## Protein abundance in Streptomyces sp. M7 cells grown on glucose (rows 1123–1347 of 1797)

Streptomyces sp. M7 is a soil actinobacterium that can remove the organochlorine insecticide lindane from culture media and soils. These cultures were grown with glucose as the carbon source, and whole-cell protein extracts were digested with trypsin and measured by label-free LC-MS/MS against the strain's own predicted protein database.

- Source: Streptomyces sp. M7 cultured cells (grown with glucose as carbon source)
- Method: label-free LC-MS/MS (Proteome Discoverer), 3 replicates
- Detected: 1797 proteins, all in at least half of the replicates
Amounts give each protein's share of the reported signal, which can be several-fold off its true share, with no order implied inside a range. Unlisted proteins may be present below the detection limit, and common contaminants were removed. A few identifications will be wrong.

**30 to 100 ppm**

| Id | Protein |
| --- | --- |
| 1760.12.peg.1035 | Excinuclease ABC subunit A |
| 1760.12.peg.1096 | Putative ribonucleoprotein related-protein TROVE Domain |
| 1760.12.peg.1147 | Aminopeptidase YpdF (MP-, MA-, MS-, AP-, NP- specific) |
| 1760.12.peg.1157 | Cobyrinic acid A,C-diamide synthase |
| 1760.12.peg.1166 | Ribulose-5-phosphate 4-epimerase and related epimerases and aldolases |
| 1760.12.peg.1170 | ABC transporter ATP-binding protein |
| 1760.12.peg.1198 | Acetoacetyl-CoA reductase (EC 1.1.1.36) |
| 1760.12.peg.1206 | Phosphoserine phosphatase (EC 3.1.3.3) |
| 1760.12.peg.1217 | Putative activity regulator of membrane protease YbbK |
| 1760.12.peg.1225 | Related to HTH domain of SpoOJ/ParA/ParB/repB family, involved in chromosome partitioning |
| 1760.12.peg.1253 | NrtR-regulated ADP-ribosyl-glycohydrolase DraG |
| 1760.12.peg.1258 | Cytidylate kinase (EC 2.7.4.14) |
| 1760.12.peg.1260 | GTP-binding protein EngA |
| 1760.12.peg.1315 | Homogentisate 1,2-dioxygenase (EC 1.13.11.5) |
| 1760.12.peg.1342 | Transcriptional regulator, TetR family |
| 1760.12.peg.1343 | Butyryl-CoA dehydrogenase (EC 1.3.99.2) |
| 1760.12.peg.1372 | FIG01121520: hypothetical protein |
| 1760.12.peg.1379 | Glycerol uptake facilitator protein |
| 1760.12.peg.1421 | DNA polymerase I (EC 2.7.7.7) |
| 1760.12.peg.1442 | RNA methyltransferase, TrmH family |
| 1760.12.peg.1486 | Cobalt-precorrin-6y C5-methyltransferase (EC 2.1.1.-) / Cobalt-precorrin-6y C15-methyltransferase [decarboxylating] (EC 2.1.1.-) |
| 1760.12.peg.150 | Succinate-semialdehyde dehydrogenase |
| 1760.12.peg.1511 | FIG049476: HIT family protein |
| 1760.12.peg.1530 | GTP pyrophosphokinase (EC 2.7.6.5), (p)ppGpp synthetase I |
| 1760.12.peg.1535 | putative integral membrane protein |
| 1760.12.peg.157 | Butyryl-CoA dehydrogenase (EC 1.3.99.2) |
| 1760.12.peg.1573 | hypothetical protein |
| 1760.12.peg.1574 | Inosine-5'-monophosphate dehydrogenase (EC 1.1.1.205) |
| 1760.12.peg.1590 | 3,4-dihydroxy-2-butanone 4-phosphate synthase (EC 4.1.99.12) / GTP cyclohydrolase II (EC 3.5.4.25) |
| 1760.12.peg.1619 | putative ankyrin-like protein. |
| 1760.12.peg.1626 | Transcriptional regulator, GntR family |
| 1760.12.peg.1632 | multi-component regulatory system-11, containing roadblock/LC7 domain |
| 1760.12.peg.1640 | mutT-like protein |
| 1760.12.peg.1647 | 2-amino-4-hydroxy-6-hydroxymethyldihydropteridine pyrophosphokinase (EC 2.7.6.3) |
| 1760.12.peg.1664 | Pantoate--beta-alanine ligase (EC 6.3.2.1) |
| 1760.12.peg.1759 | Serine phosphatase RsbU, regulator of sigma subunit |
| 1760.12.peg.1779 | Saccharopine dehydrogenase and related proteins |
| 1760.12.peg.1790 | Chromosome segregation ATPases |
| 1760.12.peg.1792 | Thioredoxin reductase (EC 1.8.1.9) |
| 1760.12.peg.1832 | Putative hydrolase in cluster with formaldehyde/S-nitrosomycothiol reductase MscR |
| 1760.12.peg.1897 | Dehydrogenases with different specificities (related to short-chain alcohol dehydrogenases) |
| 1760.12.peg.1903 | 3-carboxymuconate cyclase |
| 1760.12.peg.198 | TolA protein |
| 1760.12.peg.1997 | 4-carboxymuconolactone decarboxylase domain/alkylhydroperoxidase AhpD family core domain protein |
| 1760.12.peg.2 | Mannose-1-phosphate guanylyltransferase (EC 2.7.7.13 ) / Phosphomannomutase (EC 5.4.2.8) |
| 1760.12.peg.2020 | Succinate dehydrogenase iron-sulfur protein (EC 1.3.99.1) |
| 1760.12.peg.209 | 4-hydroxyphenylpyruvate dioxygenase (EC 1.13.11.27) |
| 1760.12.peg.2125 | helicase-like |
| 1760.12.peg.2209 | Nudix hydrolase family protein YffH |
| 1760.12.peg.221 | Transcriptional regulatory protein |
| 1760.12.peg.2261 | putative two-component system response regulator |
| 1760.12.peg.2271 | FIG01123089: hypothetical protein |
| 1760.12.peg.231 | Ribonuclease PH (EC 2.7.7.56) |
| 1760.12.peg.2316 | Coenzyme F420-dependent N5,N10-methylene tetrahydromethanopterin reductase and related flavin-dependent oxidoreductases |
| 1760.12.peg.2323 | putative LacI-family transcriptional regulator |
| 1760.12.peg.235 | Thiol peroxidase, Bcp-type (EC 1.11.1.15) |
| 1760.12.peg.2371 | FIG007808: hypothetical protein |
| 1760.12.peg.2397 | putative regulatory protein |
| 1760.12.peg.2410 | Serine/threonine phosphatase PPP (EC 3.1.3.16) |
| 1760.12.peg.2424 | Transcriptional regulator, TetR family |
| 1760.12.peg.2438 | Serine/threonine-protein kinase PknB (EC 2.7.11.1) |
| 1760.12.peg.2449 | FIG01121802: hypothetical protein |
| 1760.12.peg.2452 | 3-methylmercaptopropionyl-CoA dehydrogenase (DmdC) |
| 1760.12.peg.2576 | putative cytochrome P450 hydroxylase |
| 1760.12.peg.2645 | Hypothetical nudix hydrolase YeaB |
| 1760.12.peg.2655 | probable oxidoreductase |
| 1760.12.peg.2681 | hypothetical protein |
| 1760.12.peg.2720 | putative secreted protein |
| 1760.12.peg.2723 | Aspartate aminotransferase (EC 2.6.1.1) |
| 1760.12.peg.2755 | hypothetical protein |
| 1760.12.peg.2761 | FIG01121759: hypothetical protein |
| 1760.12.peg.2776 | Xanthine dehydrogenase, FAD binding subunit (EC 1.17.1.4) |
| 1760.12.peg.2819 | putative acetyltransferase |
| 1760.12.peg.2855 | putative dipeptidase |
| 1760.12.peg.2859 | FIG01130433: hypothetical protein |
| 1760.12.peg.2900 | FIG01122022: hypothetical protein |
| 1760.12.peg.2921 | Uncharacterized protein Q1 colocalized with Q |
| 1760.12.peg.2926 | FIG01124508: hypothetical protein |
| 1760.12.peg.2947 | UDP-N-acetylglucosamine 1-carboxyvinyltransferase (EC 2.5.1.7) |
| 1760.12.peg.3015 | ATP-dependent helicase |
| 1760.12.peg.3016 | Type II restriction enzyme, methylase subunits |
| 1760.12.peg.302 | putative two-component system response regulator |
| 1760.12.peg.3022 | hypothetical protein |
| 1760.12.peg.3029 | Trk system potassium uptake protein TrkA |
| 1760.12.peg.3040 | FIG01121218: hypothetical protein |
| 1760.12.peg.3050 | SgaA homolog |
| 1760.12.peg.3087 |  |
| 1760.12.peg.314 | Glucosamine--fructose-6-phosphate aminotransferase [isomerizing] (EC 2.6.1.16) |
| 1760.12.peg.3191 | Iron-dependent repressor IdeR/DtxR |
| 1760.12.peg.3193 | FIG01122543: hypothetical protein |
| 1760.12.peg.3195 | Pyridoxamine 5'-phosphate oxidase (EC 1.4.3.5) |
| 1760.12.peg.3257 | 2,4-dienoyl-CoA reductase |
| 1760.12.peg.3263 | Alpha,alpha-trehalose-phosphate synthase |
| 1760.12.peg.3264 | Trehalose-6-phosphate phosphatase (EC 3.1.3.12) |
| 1760.12.peg.3276 | putative mutT-like protein |
| 1760.12.peg.3308 | 2-C-methyl-D-erythritol 2,4-cyclodiphosphate synthase (EC 4.6.1.12) |
| 1760.12.peg.3310 | CarD-like transcriptional regulator |
| 1760.12.peg.3339 | GntR-family transcriptional regulator DevA, required for proper development |
| 1760.12.peg.3345 | Folate-dependent protein for Fe/S cluster synthesis/repair in oxidative stress |
| 1760.12.peg.3387 | putative lipoprotein |
| 1760.12.peg.3407 | Purine nucleoside phosphorylase (EC 2.4.2.1) |
| 1760.12.peg.3418 | Branched-chain amino acid transport ATP-binding protein LivF (TC 3.A.1.4.1) |
| 1760.12.peg.3452 | Mandelate racemase/muconate lactonizing enzyme-like protein |
| 1760.12.peg.3536 | tRNA dihydrouridine synthase B (EC 1.-.-.-) |
| 1760.12.peg.3548 | Zinc ABC transporter, periplasmic-binding protein ZnuA |
| 1760.12.peg.3549 | Zinc ABC transporter, ATP-binding protein ZnuC |
| 1760.12.peg.3551 | Zinc uptake regulation protein ZUR |
| 1760.12.peg.3559 | hypothetical protein |
| 1760.12.peg.3615 | FIG01121428: hypothetical protein |
| 1760.12.peg.3619 | secreted protein |
| 1760.12.peg.3659 | Fe-S oxidoreductase |
| 1760.12.peg.3676 | glyoxalase/dioxygenase |
| 1760.12.peg.3703 | Adenosine deaminase (EC 3.5.4.4) |
| 1760.12.peg.3714 | putative lipoprotein |
| 1760.12.peg.38 | FIG01121047: hypothetical protein |
| 1760.12.peg.3814 | putative isobutyryl-CoA mutase, chain B |
| 1760.12.peg.3854 | Uncharacterized protein conserved in bacteria |
| 1760.12.peg.3864 | PhnB protein |
| 1760.12.peg.3869 | Ribosomal-protein-S18p-alanine acetyltransferase (EC 2.3.1.-) |
| 1760.12.peg.3895 | tRNA pseudouridine synthase A (EC 4.2.1.70) |
| 1760.12.peg.3916 | SSU ribosomal protein S17p (S11e) |
| 1760.12.peg.4003 | NADH-ubiquinone oxidoreductase chain I (EC 1.6.5.3) |
| 1760.12.peg.4046 | 3-polyprenyl-4-hydroxybenzoate carboxy-lyase UbiX (EC 4.1.1.-) |
| 1760.12.peg.4169 | Putative deoxyribonuclease YcfH |
| 1760.12.peg.4211 | putative DNA-binding protein |
| 1760.12.peg.4223 | Nucleoside triphosphate pyrophosphohydrolase MazG (EC 3.6.1.8) |
| 1760.12.peg.4311 | FIG022979: MoxR-like ATPases |
| 1760.12.peg.4323 | putative acetyltransferase |
| 1760.12.peg.4367 | Monodechloroaminopyrrolnitrin-3-halogenase PrnC |
| 1760.12.peg.4377 | Transcriptional regulator, TetR family |
| 1760.12.peg.4392 | 3-oxoacyl-[acyl-carrier-protein] synthase, KASII (EC 2.3.1.41) |
| 1760.12.peg.4399 | Beta-lactamase class C and other penicillin binding proteins |
| 1760.12.peg.4405 | LrgA-associated membrane protein LrgB |
| 1760.12.peg.4439 | O-methyltransferase |
| 1760.12.peg.4476 | FIG137478: Hypothetical protein |
| 1760.12.peg.449 | Transcriptional regulator, TetR family |
| 1760.12.peg.4512 | Heme oxygenase (EC 1.14.99.3) |
| 1760.12.peg.4543 | Glutamate-ammonia-ligase adenylyltransferase (EC 2.7.7.42) |
| 1760.12.peg.4563 | Arsenate reductase (EC 1.20.4.1) |
| 1760.12.peg.4605 | DNA-binding response regulator, LuxR family |
| 1760.12.peg.4692 | Transcriptional regulator, TetR family |
| 1760.12.peg.4702 | Glycine oxidase ThiO (EC 1.4.3.19) |
| 1760.12.peg.4708 | Sulfite oxidase and related enzymes |
| 1760.12.peg.4715 | putative two-component system response regulator |
| 1760.12.peg.4723 | Arsenical pump-driving ATPase (EC 3.6.3.16) |
| 1760.12.peg.4738 | Ubiquinol--cytochrome c reductase, cytochrome B subunit (EC 1.10.2.2) |
| 1760.12.peg.4801 | A3(2) GLYCOGEN METABOLISM CLUSTERI |
| 1760.12.peg.4827 | FIG01123644: hypothetical protein |
| 1760.12.peg.4862 | D-3-phosphoglycerate dehydrogenase (EC 1.1.1.95) |
| 1760.12.peg.4922 | Transcriptional regulator, AsnC family |
| 1760.12.peg.4935 | Ribonuclease III (EC 3.1.26.3) |
| 1760.12.peg.4948 |  |
| 1760.12.peg.4966 | Signal peptidase I (EC 3.4.21.89) |
| 1760.12.peg.4994 | Transcriptional regulator KorSA, GntR family |
| 1760.12.peg.5009 | Transcriptional regulator, AsnC family |
| 1760.12.peg.504 | Putative transcriptional regulator |
| 1760.12.peg.5068 | hypothetical protein |
| 1760.12.peg.5079 | hypothetical protein |
| 1760.12.peg.5087 | ATP-binding protein |
| 1760.12.peg.5098 | hypothetical protein |
| 1760.12.peg.5103 | SSU ribosomal protein S15p (S13e) |
| 1760.12.peg.5300 | ATPases |
| 1760.12.peg.542 | putative adenylate cyclase |
| 1760.12.peg.5420 | 3',5'-cyclic-nucleotide phosphodiesterase (EC 3.1.4.17) |
| 1760.12.peg.5520 | putative polyketide synthase |
| 1760.12.peg.5529 | Inosine-5'-monophosphate dehydrogenase (EC 1.1.1.205) |
| 1760.12.peg.5533 | DNA-binding protein |
| 1760.12.peg.5564 | hypothetical protein |
| 1760.12.peg.557 | hypothetical protein |
| 1760.12.peg.5881 | Beta-ketoadipate enol-lactone hydrolase (EC 3.1.1.24) |
| 1760.12.peg.5943 | FIG016551: Putative peptidase |
| 1760.12.peg.5965 | Phosphoglycerate mutase |
| 1760.12.peg.5996 | Short-chain dehydrogenase/reductase SDR |
| 1760.12.peg.6014 | Ribose ABC transporter, periplasmic ribose-binding protein RbsB (TC 3.A.1.2.1) |
| 1760.12.peg.6057 | Saccharopine dehydrogenase |
| 1760.12.peg.6113 | FIG01134128: hypothetical protein |
| 1760.12.peg.6119 | FIG01122092: hypothetical protein |
| 1760.12.peg.6169 | Isopentenyl-diphosphate delta-isomerase (EC 5.3.3.2) |
| 1760.12.peg.6180 | Phytoene synthase (EC 2.5.1.32) |
| 1760.12.peg.6181 | Phytoene synthase (EC 2.5.1.32) |
| 1760.12.peg.6184 | Octaprenyl-diphosphate synthase (EC 2.5.1.-) |
| 1760.12.peg.6189 | 1-deoxy-D-xylulose 5-phosphate synthase (EC 2.2.1.7) |
| 1760.12.peg.6195 | Lysophospholipase L1 and related esterases |
| 1760.12.peg.6212 | 2-amino-3-ketobutyrate coenzyme A ligase (EC 2.3.1.29) |
| 1760.12.peg.6256 | Beta-carotene ketolase (EC 1.14.-.-) |
| 1760.12.peg.6271 | Beta-lactamase superfamily domain |
| 1760.12.peg.6272 | ThiJ/PfpI family protein |
| 1760.12.peg.632 | Fumarate hydratase class II (EC 4.2.1.2) |
| 1760.12.peg.6399 | formyltransferase |
| 1760.12.peg.6429 | putative acetyltransferase |
| 1760.12.peg.6448 | Uracil-DNA glycosylase, family 1 |
| 1760.12.peg.6464 | Glutathione synthase/Ribosomal protein S6 modification enzyme (glutaminyl transferase) |
| 1760.12.peg.6503 | Xylulose kinase (EC 2.7.1.17) |
| 1760.12.peg.6511 | FIG01123341: hypothetical protein |
| 1760.12.peg.6536 | Soluble pyridine nucleotide transhydrogenase (EC 1.6.1.1) |
| 1760.12.peg.6547 | transferase |
| 1760.12.peg.6686 | Metallo-beta-lactamase superfamily protein PA0057 |
| 1760.12.peg.6694 | FIG01120953: hypothetical protein |
| 1760.12.peg.6741 | putative two-component system response regulator |
| 1760.12.peg.6761 | GCN5-related N-acetyltransferase |
| 1760.12.peg.6869 | Muconate cycloisomerase (EC 5.5.1.1) |
| 1760.12.peg.6921 | GAF:ATP-binding region, ATPase-like |
| 1760.12.peg.6972 |  |
| 1760.12.peg.699 | Non functional Dihydropteroate synthase 2 |
| 1760.12.peg.7014 | High-affinity leucine-specific transport system, periplasmic binding protein LivK (TC 3.A.1.4.1) |
| 1760.12.peg.7034 | Isochorismatase family protein |
| 1760.12.peg.7056 | contains Pfam profile PF00300: phosphoglycerate mutase family |
| 1760.12.peg.7068 | GTP-binding protein HflX |
| 1760.12.peg.7084 | ABC-type amino acid transport system, permease component |
| 1760.12.peg.709 | FIG01122931: hypothetical protein |
| 1760.12.peg.7112 | putative two-component system response regulator |
| 1760.12.peg.7114 | regulatory protein |
| 1760.12.peg.75 | domain similar to cysteinyl-tRNA synthetase and MshC |
| 1760.12.peg.767 | FIG129854: hypothetical protein |
| 1760.12.peg.768 | INTEGRAL MEMBRANE PROTEIN (Rhomboid family) |
| 1760.12.peg.787 | Peptide deformylase (EC 3.5.1.88) |
| 1760.12.peg.802 | Serine phosphatase RsbU, regulator of sigma subunit |
| 1760.12.peg.806 | RNA polymerase sigma factor |
| 1760.12.peg.825 | ATP-binding protein |
| 1760.12.peg.900 | Peptide chain release factor 1 |
| 1760.12.peg.902 | YrdC/Sua5 family protein, required for threonylcarbamoyladenosine (t(6)A) formation in tRNA |
| 1760.12.peg.929 | FIG01122961: hypothetical protein |
| 1760.12.peg.930 | putative alkanal monooxygenase (luciferase) |
| 1760.12.peg.963 | DUF124 domain-containing protein |
| 1760.12.peg.986 | FIG01120903: hypothetical protein |